Mus musculus Taf13 (Transcription initiation factor TFIID subunit 13)

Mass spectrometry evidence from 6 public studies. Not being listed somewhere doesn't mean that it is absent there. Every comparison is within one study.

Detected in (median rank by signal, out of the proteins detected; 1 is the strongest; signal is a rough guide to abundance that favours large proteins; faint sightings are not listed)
• glomerulus: rank 2700 of 6300 (1 study)
• microglia: rank 4100 of 7000 (1 study)

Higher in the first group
• zygotene vs leptotene spermatocytes [sorted male germ cells from mouse testis]: 1.6× (n=3)

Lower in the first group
• LPS and IL-4 (24 h) vs naive [CD19+ B cells sorted from lymph nodes of adult C57BL/6 mice]: 2× (n=3)
• anti-CD40 + IL-4 (40 h) vs naive [B cells purified from lymph nodes of adult C57BL/6 mice]: 4.2× (n=3)
• anti-IgM + anti-CD40 + IL-4 (40 h) vs naive [B cells purified from lymph nodes of adult C57BL/6 mice]: 6.2× (n=3)
• anti-IgM + IL-4 (40 h) vs naive [B cells purified from lymph nodes of adult C57BL/6 mice]: 3.7× (n=3)
• HCC recurrence vs no recurrence [distant normal liver tissue of mice with hepatocellular carcinoma]: quantified only in Non-recurrent (n=7)
• 24 h 2D culture of primary hepatocytes vs whole liver [primary hepatocytes isolated from liver of adult male C57BL/6NTac mice and 2D-cultured vs liver of adult male C57BL/6NTac mice]: quantified only in Liver (n=8)
• early diplotene vs late pachytene spermatocytes [sorted male germ cells from mouse testis]: 2.8× (n=3)